# Triticum aestivum LOC123144536 (phosphoenolpyruvate carboxylase)

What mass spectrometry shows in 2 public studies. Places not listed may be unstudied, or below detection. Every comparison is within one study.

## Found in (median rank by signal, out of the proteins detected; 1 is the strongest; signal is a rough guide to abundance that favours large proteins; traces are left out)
- root [#1800 of 6100 (1 study)]
- leaf [#2000 of 4100 (1 study)]

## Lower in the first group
- drought (20% PEG-6000, 8 days) vs control [leaves of hydroponically grown wheat seedlings (cultivar Leningradskaya 6)]: 1.5× (n=3)